== Urine metabolites of male Swiss Webster mice mono-colonized with Clostridium sporogenes versus germ-free mice ==

Germ-free male Swiss Webster mice were colonized with Clostridium sporogenes alone and compared with germ-free mice after four weeks on the same chow. C. sporogenes reduces aromatic amino acids to products such as phenylpropionate and indole-3-propionate, and breaks down other amino acids through Stickland fermentation. Urine was analysed by reversed-phase LC-MS in positive mode.

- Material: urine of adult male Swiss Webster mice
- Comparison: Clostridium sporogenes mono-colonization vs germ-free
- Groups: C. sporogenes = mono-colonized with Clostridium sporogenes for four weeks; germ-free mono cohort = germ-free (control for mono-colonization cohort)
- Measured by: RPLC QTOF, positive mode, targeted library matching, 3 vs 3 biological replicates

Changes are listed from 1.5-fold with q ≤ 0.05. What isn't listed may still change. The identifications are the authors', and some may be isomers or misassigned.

Of 143 compounds tested, 12 were higher and 4 lower in “C. sporogenes” than in “germ-free mono cohort”.

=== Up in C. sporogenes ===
N-(Indol-3-ylacetyl)alanine: 1000-fold, 3/3 agree; Cinnamoylglycine: 69-fold, 3/3 agree; N-Acetyltyrosine: 48-fold, 3/3 agree; Hippuric acid: 38-fold, 3/3 agree; N-Acetylphenylalanine: 36-fold, 3/3 agree; Trimethylamine N-oxide: 21-fold, 3/3 agree; 5-Aminopentanoic acid or Valine: 17-fold, 3/3 agree; p-Coumaric acid: 6.4-fold, 3/3 agree; 2-Aminobenzoic acid: 6.4-fold, 3/3 agree; Caffeic acid: 5-fold, 3/3 agree; 4-Hydroxybenzoic acid: 3.8-fold, 3/3 agree; Phenylacetylglutamine: 2.1-fold, 3/3 agree.

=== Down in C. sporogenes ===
2-(4-Hydroxyphenyl)propionic acid: 3.1-fold, 3/3 agree; Isovalerylglycine: 2.6-fold, 3/3 agree; Phenylacetic acid: 1.9-fold, 3/3 agree; Choline: 1.6-fold, 3/3 agree.

N-(indol-3-ylacetyl)alanine rises about a thousandfold. Cinnamoylglycine, hippuric acid, N-acetyltyrosine and N-acetylphenylalanine also increase sharply; the first two are glycine conjugates of aromatic acids and the last two are acetylated aromatic amino acids. Trimethylamine N-oxide goes up while choline goes down, in keeping with bacterial conversion of choline to trimethylamine followed by oxidation in the liver.